== rpp201 – Large ribosomal subunit protein P2A in Schizosaccharomyces pombe ==

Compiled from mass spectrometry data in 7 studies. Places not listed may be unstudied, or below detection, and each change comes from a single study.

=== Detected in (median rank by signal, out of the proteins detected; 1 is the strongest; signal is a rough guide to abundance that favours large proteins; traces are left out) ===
* cultured cells; #270 of 1800 (4 studies, 130 to 800)

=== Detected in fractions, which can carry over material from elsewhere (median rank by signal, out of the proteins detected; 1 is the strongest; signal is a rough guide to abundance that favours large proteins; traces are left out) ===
* cultured cells, culture medium; #320 of 2800 (1 study)

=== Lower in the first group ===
* phosphate-free medium for 8 h vs before starvation, in Schizosaccharomyces pombe whole-cell lysates: 2.2x
* phosphate-free medium for 12 h vs before starvation, in Schizosaccharomyces pombe whole-cell lysates: 2.3x
* phosphate-free medium for 24 h vs before starvation, in Schizosaccharomyces pombe whole-cell lysates: 3.3x
* phosphate starvation for 12 h vs phosphate-replete medium, in culture medium of Schizosaccharomyces pombe cells grown in defined synthetic medium for 12 h: 1.5x (n=3)

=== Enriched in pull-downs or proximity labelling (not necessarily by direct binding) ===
* Hap2-GFP pull-down vs untagged control, in anti-GFP pull-downs from fission yeast cells: 4.1x (n=3)